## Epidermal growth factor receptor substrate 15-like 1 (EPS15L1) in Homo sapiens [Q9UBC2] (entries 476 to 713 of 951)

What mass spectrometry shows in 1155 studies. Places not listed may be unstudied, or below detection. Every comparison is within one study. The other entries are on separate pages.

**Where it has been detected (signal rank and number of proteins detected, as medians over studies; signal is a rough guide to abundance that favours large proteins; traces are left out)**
RPTEC/TERT1 cells — no. 1700 of 3300 (2 studies, 1600 to 1800)
THP-1 cells (Homo sapiens with Semliki Forest virus) — no. 2100 of 4900 (1 study)
BE(2)-C cells — no. 2600 of 7400 (1 study)
hESC-derived organoids — no. 2500 of 7200 (1 study)
monocyte-derived macrophages — no. 2300 of 5700 (7 studies, 1600 to 3900)
myoblasts — no. 1700 of 3400 (1 study)
iPSC-derived midbrain progenitor cells — no. 2400 of 6700 (1 study)
A673 cells — no. 2300 of 5900 (2 studies, 1800 to 2800)
Ramos cells — no. 2200 of 5500 (4 studies, 1600 to 3300)
meninges — no. 1600 of 2800 (2 studies, 1500 to 1600)
peripheral blood AML blasts — no. 2200 of 5500 (1 study)
interventricular septum — no. 2200 of 5400 (1 study)
vertebra — no. 2300 of 5700 (1 study)
MOLT-16 cells — no. 1800 of 3400 (1 study)
THP-1 cells — no. 2200 of 5500 (14 studies, middle half 1800 to 2800)
alveolar type 2 epithelial cells — no. 1500 of 2600 (1 study)
pancreatic duct-like organoids — no. 2200 of 5200 (2 studies, 1800 to 2500)
HT-29 cells — no. 2800 of 8300 (4 studies, 1400 to 3300)
activated CD4+ T cells — no. 1800 of 3400 (1 study)
cardiac organoids — no. 2200 of 5200 (2 studies, 2000 to 2400)
umbilical vein endothelial cells — no. 2300 of 5600 (4 studies, 1500 to 2600)
adrenal medulla — no. 1500 of 2400 (1 study)
hepatocytes — no. 1900 of 4100 (2 studies, 310 to 3600)
RPE1 cells — no. 2200 of 5100 (2 studies, 2000 to 2300)
ALL-SIL cells — no. 1700 of 3300 (1 study)
iPSC-derived cardiac cells — no. 2500 of 6800 (1 study)
frontal lobe — no. 1700 of 3000 (1 study)
heart — no. 1800 of 3600 (2 studies, 1800 to 1900)
SK-MEL-147 cells — no. 2700 of 8000 (1 study)
iPS cells — no. 1900 of 3800 (4 studies, 1600 to 2100)
WPMY-1 cells — no. 1700 of 3100 (1 study)
macrophages — no. 1900 of 3900 (1 study)
RCC4 cells — no. 2400 of 6300 (1 study)
WI-38 cells — no. 1500 of 2500 (1 study)
SiHa cells (Homo sapiens with Human papillomavirus type 16) — no. 1900 of 3900 (1 study)
bone marrow plasma cells — no. 2200 of 4900 (2 studies, 1700 to 2600)
MM.1S cells — no. 2300 of 5600 (8 studies, middle half 1800 to 2600)
BEAS-2B cells — no. 2300 of 5200 (2 studies, 1800 to 2700)
SK-MEL-2 cells — no. 2500 of 6600 (1 study)
skull — no. 2200 of 5100 (1 study)
bronchial epithelial cells — no. 1900 of 3700 (3 studies, 1300 to 2100)
Patu-T cells — no. 1600 of 2800 (1 study)
placenta barrier model — no. 2600 of 7000 (1 study)
KARPAS-45 cells — no. 1800 of 3400 (1 study)
ReN-derived astrocytes — no. 1500 of 2300 (1 study)
epidermis — no. 1500 of 2200 (2 studies, 1300 to 1700)
RPMI-8226 cells — no. 2500 of 6200 (2 studies, 2200 to 2700)
HSC-6 cells — no. 1800 of 3200 (1 study)
HFE145 cells — no. 1500 of 2400 (1 study)
HPAC cells — no. 2500 of 6100 (1 study)
neuroepithelial stem cells — no. 1800 of 3200 (1 study)
brainstem — no. 2000 of 4000 (1 study)
HGEK-16 gingival keratinocytes (Homo sapiens with Aggregatibacter aphrophilus) — no. 1800 of 3300 (1 study)
Caco-2 cells — no. 2500 of 6000 (4 studies, 2100 to 2800)
melanoma — no. 2700 of 7400 (2 studies, 2000 to 3400)
Huh7 cells (Homo sapiens with Severe acute respiratory syndrome coronavirus 2) — no. 2400 of 5900 (2 studies, 2200 to 2700)
cardiac fibroblasts — no. 2000 of 3900 (1 study)
AML blasts — no. 2400 of 5800 (2 studies, 2300 to 2600)
dermis — no. 1600 of 2500 (2 studies, 1300 to 1900)
AMO-1 cells — no. 2300 of 5300 (1 study)
SEM cells — no. 2900 of 8100 (1 study)
monocyte-derived mature dendritic cells — no. 2000 of 3900 (1 study)
patient-derived glioblastoma cells — no. 2100 of 4100 (1 study)
placental villi — no. 1800 of 3200 (1 study)
iPSC-derived podocytes — no. 1900 of 3400 (1 study)
MDA-MB-415 cells — no. 2100 of 4000 (1 study)
BT12 cells — no. 1600 of 2400 (1 study)
valve interstitial cells — no. 2800 of 7600 (1 study)
Flp-In 293 cells — no. 2900 of 7700 (1 study)
HBEC3-KT cells — no. 2200 of 4600 (1 study)
UM-UC-3 cells — no. 2100 of 4100 (2 studies, 1800 to 2400)
SW480 cells — no. 2800 of 7400 (6 studies, 1100 to 3900)
kidney — no. 2000 of 3600 (6 studies, 620 to 2300)
Merkel cell carcinoma xenograft tumor (Homo sapiens with Mus musculus) — no. 3400 of 11000 (1 study)
patient-derived tumoroids — no. 2700 of 6600 (1 study)
HGEK-16 gingival keratinocytes (Homo sapiens with Aggregatibacter aphrophilus with Aggregatibacter actinomycetemcomitans) — no. 1900 of 3300 (1 study)
Ishikawa cells — no. 2700 of 6800 (1 study)
differentiated neural progenitor cells — no. 2600 of 5900 (1 study)
H4 neuroglioma cells — no. 2000 of 3500 (1 study)
Panc-1 cells — no. 2700 of 6600 (5 studies, 1300 to 3000)
H4 cells — no. 2400 of 5100 (1 study)
MKN45 cells — no. 1600 of 2400 (1 study)
prostate tumor orthograft (Homo sapiens with Mus musculus) — no. 1700 of 2700 (1 study)
craniopharyngioma — no. 2000 of 3600 (1 study)
fibroblastic foci — no. 1700 of 2700 (1 study)
microglia — no. 2900 of 7200 (1 study)
esophagus — no. 2600 of 5800 (3 studies, 2100 to 2800)
acute myeloid leukemia cells — no. 2200 of 4300 (1 study)
DLD-1 cells — no. 2700 of 6600 (5 studies, 2500 to 3600)
N/TERT keratinocytes — no. 2300 of 4700 (1 study)
occipital artery — no. 2200 of 4200 (1 study)
HGEK-16 gingival keratinocytes (Homo sapiens with Aggregatibacter actinomycetemcomitans) — no. 1900 of 3300 (1 study)
SW620 cells — no. 2800 of 6700 (4 studies, 2100 to 3600)
induced regulatory T cells — no. 2000 of 3500 (1 study)
colorectal adenoma — no. 2400 of 5200 (2 studies, 1800 to 3100)
BLM cells — no. 3000 of 7700 (1 study)
honeycomb cyst airway — no. 2000 of 3500 (1 study)
aortic valve — no. 2100 of 3800 (1 study)
HMEC-1 cells — no. 2000 of 3300 (1 study)
regulatory T cells — no. 1900 of 3100 (1 study)
OECM-1 cells — no. 2800 of 6700 (1 study)
AGS cells — no. 2700 of 6500 (2 studies, 2500 to 3000)
mature monocyte-derived dendritic cells — no. 2100 of 3800 (1 study)
kidney organoids — no. 2100 of 3800 (2 studies, 2000 to 2200)
esophageal epithelium — no. 1700 of 2500 (1 study)
Caco-2 cells (Homo sapiens with Severe acute respiratory syndrome coronavirus 2) — no. 2400 of 5100 (4 studies, 1600 to 2800)
2102Ep cells — no. 2000 of 3200 (1 study)
NCI-H2030 cells — no. 2600 of 5600 (2 studies, 2000 to 3200)
paraganglioma — no. 2000 of 3500 (1 study)
Huh7 xenograft tumor (Homo sapiens with Mus musculus) — no. 2300 of 4400 (1 study)
anterior lens capsule — no. 2600 of 5500 (1 study)
hepatocyte-like cells — no. 2000 of 3300 (1 study)
HGEK-16 gingival keratinocytes — no. 1900 of 3100 (1 study)
endometrium — no. 2200 of 4000 (1 study)
metastatic pancreatic ductal adenocarcinoma tumor — no. 2900 of 7000 (1 study)
stratum corneum — no. 2100 of 3500 (1 study)
proximal tubular epithelial cells — no. 2800 of 6400 (1 study)
keratinocytes — no. 2300 of 4200 (4 studies, 1700 to 2500)
bladder cancer cell lines — no. 2500 of 4900 (1 study)
HEK293T cells (Homo sapiens with Severe acute respiratory syndrome coronavirus 2) — no. 2600 of 5200 (1 study)
conventional CD4+ T cells — no. 1900 of 3000 (1 study)
MO3.13 cells — no. 2000 of 3200 (1 study)
placental villi (Homo sapiens with Zika virus) — no. 2000 of 3200 (1 study)
liver metastasis — no. 3000 of 7000 (1 study)
circulating osteoprogenitor cells — no. 1900 of 2900 (1 study)
pluripotent stem cells — no. 2700 of 5600 (1 study)
bone marrow mesenchymal progenitor cells — no. 2100 of 3500 (1 study)
KGN cells — no. 2300 of 4100 (3 studies, 1900 to 2600)
CD34+ bone marrow cells — no. 2300 of 4100 (1 study)
AsPC-1 cells — no. 3000 of 6700 (1 study)
EGI-1 cells — no. 2800 of 5800 (1 study)
thymus — no. 2000 of 3100 (1 study)
H460 cells — no. 3000 of 6500 (1 study)
thyroid gland — no. 2400 of 4100 (2 studies, 2300 to 2400)
IMR-32 cells — no. 2100 of 3200 (1 study)
hepatic progenitor cells — no. 2100 of 3400 (1 study)
A549 cells (Homo sapiens with Severe acute respiratory syndrome coronavirus 2) — no. 2500 of 4500 (3 studies, 1900 to 2600)
HSB-2 cells — no. 2100 of 3300 (1 study)
HPAF-II cells — no. 2600 of 4900 (1 study)
colorectal tumor — no. 2600 of 5100 (4 studies, 2000 to 3800)
skin organoid epidermis — no. 3100 of 7100 (1 study)
Calu-3 cells (Homo sapiens with Severe acute respiratory syndrome coronavirus 2) — no. 3200 of 7400 (3 studies, 1700 to 3500)
HK-2 cells — no. 2500 of 4600 (2 studies, 2500 to 2600)
kidney tubules — no. 2600 of 5000 (1 study)
SW48 cells — no. 2200 of 3400 (1 study)
LOUCY cells — no. 2300 of 3600 (1 study)
NLF cells — no. 2200 of 3600 (1 study)
olfactory neuroepithelial cells — no. 2000 of 2900 (1 study)
2-cell embryo — no. 2900 of 6100 (1 study)
H9 embryonic stem cells — no. 2500 of 4600 (1 study)
CCRF-CEM cells — no. 2300 of 3600 (1 study)
brain organoids (Homo sapiens with Oropouche virus) — no. 2700 of 5200 (1 study)
PEER cells — no. 2200 of 3400 (1 study)
OVCAR-3 cells — no. 3500 of 8700 (2 studies, 2200 to 4800)
NCI-H838 cells — no. 2100 of 3100 (1 study)
glioblastoma stem cells — no. 2200 of 3400 (1 study)
HK-2 cells (Homo sapiens with Severe acute respiratory syndrome coronavirus 2) — no. 2500 of 4300 (1 study)
KM12SM cells — no. 3100 of 6700 (1 study)
SUP-T1 cells — no. 2100 of 3100 (1 study)
ileum — no. 2300 of 3500 (1 study)
imBMEP-A cells — no. 2300 of 3500 (1 study)
NCI-H660 cells — no. 3700 of 9500 (1 study)
C3A cells — no. 2300 of 3400 (1 study)
HPB-ALL cells — no. 2200 of 3200 (1 study)
nasal epithelium ALI culture (Homo sapiens with Severe acute respiratory syndrome coronavirus 2) — no. 2500 of 4300 (1 study)
OV81.2 cells — no. 3300 of 7200 (1 study)
neuroblastoma cells — no. 2400 of 3800 (1 study)
pelvis — no. 2900 of 5400 (1 study)
P12-ICHIKAWA cells — no. 2300 of 3300 (1 study)
skull bone marrow — no. 2600 of 4300 (1 study)
nasal epithelium ALI culture — no. 2600 of 4300 (1 study)
SK-N-SH cells (Homo sapiens with Japanese encephalitis virus) — no. 2200 of 3200 (1 study)
NIH:OVCAR-3 cells — no. 2800 of 4900 (1 study)
sperm — no. 3300 of 6800 (2 studies, 3000 to 3500)
urothelial tumoroids — no. 2500 of 3800 (1 study)
temporal artery — no. 2600 of 4200 (1 study)
Calu-3 cells — no. 3500 of 7400 (2 studies, 3400 to 3600)
Caki-1 cells — no. 2300 of 3400 (1 study)
monocyte-derived mature dendritic cells (Homo sapiens with Human alphaherpesvirus 1) — no. 2500 of 3900 (1 study)
A549 cells (Homo sapiens with Human adenovirus C serotype 5) — no. 3000 of 5600 (1 study)
143B cells — no. 2700 of 4500 (1 study)
HD-MB03 cells — no. 2700 of 4300 (2 studies, 2000 to 3400)
SK-HEP-1 cells — no. 2400 of 3600 (1 study)
induced hepatocytes — no. 3100 of 5900 (1 study)
ChiPS4 cells — no. 2600 of 3900 (1 study)
carotid atherosclerotic plaque — no. 2800 of 4400 (1 study)
KM12C cells — no. 3400 of 6800 (1 study)
SW480 and SW620 cells — no. 2500 of 3700 (1 study)
prostate cancer organoids — no. 3600 of 7100 (1 study)
liver — no. 3000 of 5000 (12 studies, middle half 2700 to 3300)
CD8+ CAR-T cells — no. 3400 of 6400 (1 study)
mature monocyte-derived dendritic cells (Homo sapiens with human herpesvirus 1) — no. 2600 of 3800 (1 study)
C-28/I2 cells — no. 2600 of 3800 (1 study)
iPSC-derived cardioids — no. 2900 of 4600 (1 study)
QBI-293 cells — no. 3600 of 7000 (1 study)
iPSC-derived cardiomyocyte differentiation culture — no. 2800 of 4400 (1 study)
EBC-1 cells — no. 3100 of 5000 (2 studies, 1900 to 4300)
bronchoalveolar lavage fluid — no. 3000 of 4600 (1 study)
skin tumor — no. 3500 of 6500 (1 study)
MUTZ-3 cells — no. 2800 of 4200 (1 study)
trophectoderm-like cells — no. 4100 of 8600 (1 study)
myotubes — no. 3100 of 4800 (1 study)
jejunal enteroids — no. 3600 of 6700 (1 study)
CD4+ CAR-T cells — no. 3200 of 5100 (1 study)
oral squamous cell carcinoma — no. 3100 of 4600 (1 study)
thoracic aorta — no. 3800 of 6800 (1 study)
OE33 cells — no. 3400 of 5500 (1 study)
bile duct — no. 3200 of 4600 (1 study)
A549-ACE2 cells (Homo sapiens with Severe acute respiratory syndrome-related coronavirus) — no. 3500 of 5700 (1 study)
A549 cells (Homo sapiens with Influenza B virus) — no. 3400 of 5300 (1 study)
jejunal enterocytes — no. 3800 of 6200 (1 study)
iPSC-derived endothelial cells — no. 4000 of 6700 (1 study)
blastocyst — no. 3700 of 5800 (1 study)
PEO1 cells — no. 4000 of 6300 (1 study)
SW1463 cells — no. 4700 of 8600 (1 study)
IMR-90 cells — no. 4400 of 7500 (1 study)
pelvis bone marrow — no. 3800 of 5500 (1 study)
OV231 cells — no. 4500 of 7200 (1 study)
NCI-H292 cells — no. 4100 of 6000 (1 study)
jejunal mucosa — no. 4400 of 6400 (1 study)

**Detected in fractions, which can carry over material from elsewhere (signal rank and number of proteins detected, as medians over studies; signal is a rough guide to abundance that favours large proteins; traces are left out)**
culture medium, virions (Mason-Pfizer monkey virus with Homo sapiens) — no. 8 of 140 (1 study)
hippocampus, lysis buffer extract — no. 240 of 4300 (1 study)
hippocampus, extracellular vesicles — no. 160 of 870 (1 study)
T47D cells, mitochondria — no. 270 of 2100 (1 study)
fibroblasts, organelles — no. 490 of 6700 (1 study)
fibroblasts, organelles (Homo sapiens with Murine respirovirus) — no. 520 of 6700 (1 study)
Man-13 embryonic stem cells, culture medium — no. 310 of 2300 (1 study)
MDS-L cells, nucleus — no. 400 of 2400 (1 study)
cerebral cortex, synaptoneurosomes — no. 630 of 5400 (1 study)
leukocyte- and platelet-rich fibrin, culture medium — no. 270 of 900 (1 study)
fibroblasts, nucleus (Homo sapiens with Murine respirovirus) — no. 730 of 6600 (1 study)
PC-3 cells, membranes — no. 620 of 4600 (1 study)
fibroblasts, nucleus — no. 740 of 6600 (1 study)
SH-SY5Y cells, mitochondria — no. 530 of 3000 (1 study)
fetal cortex cerebroids, soluble ECM fraction — no. 520 of 2800 (1 study)
hippocampus, RIPA buffer extract — no. 640 of 4200 (1 study)
LAPC-4 cells, extracellular vesicles — no. 860 of 5600 (1 study)
fibroblasts, cytosol — no. 930 of 6100 (1 study)